Title: Proteins co-purifying with FLAG-tagged SLC25A45 R285C from mitochondria of human AsPC-1 pancreatic cancer cells

SLC25A45 is a carrier of the inner mitochondrial membrane that is needed to import the methylated amino acids dimethylarginine and trimethyllysine, including the trimethyllysine used for carnitine synthesis. R285C is a human missense variant that makes the carrier more stable. Here SLC25A45 knockout AsPC-1 cells were given either the FLAG-tagged R285C carrier or an empty vector. Mitochondria were isolated and solubilised with the mild detergent digitonin, and proteins were pulled down with anti-FLAG beads.

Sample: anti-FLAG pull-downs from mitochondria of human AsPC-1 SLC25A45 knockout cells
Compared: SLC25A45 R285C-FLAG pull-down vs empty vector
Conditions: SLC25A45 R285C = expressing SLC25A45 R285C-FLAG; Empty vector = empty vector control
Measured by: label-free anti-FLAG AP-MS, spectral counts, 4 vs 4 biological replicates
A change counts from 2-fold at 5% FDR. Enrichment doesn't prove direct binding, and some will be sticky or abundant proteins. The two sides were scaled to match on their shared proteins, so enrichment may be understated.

Of 318 proteins compared, 7 were enriched.

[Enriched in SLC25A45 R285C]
Symbol	Accession	Protein	Fold change	Same direction in
PHB1	P35232	Prohibitin 1	10x	4/4
SLC25A5/SLC25A4/SLC25A31	P05141	ADP/ATP translocase 2	9.4x	4/4
UQCRC2	P22695	Cytochrome b-c1 complex subunit 2, mitochondrial	9.1x	4/4
HSPD1	A0A7I2V2X6	60 kDa heat shock protein, mitochondrial	2.4x	4/4

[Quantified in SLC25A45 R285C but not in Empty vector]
Symbol	Accession	Protein	Replicates detected
SLC25A45	Q8N413	Solute carrier family 25 member 45	4/4
SFXN1	Q9H9B4	Sideroflexin-1	4/4
PHB2	A0A3G2KQ93	Prohibitin	4/4

Besides the bait itself, the proteins enriched with the tagged carrier include abundant inner-membrane components: prohibitins 1 and 2, the ADP/ATP translocase, the cytochrome b-c1 complex core subunit UQCRC2 and sideroflexin-1, along with the matrix chaperone HSP60. Digitonin keeps membrane complexes intact, and proteins this abundant often co-purify with any inner-membrane bait. They may therefore reflect the carrier's membrane neighbourhood rather than direct binding partners.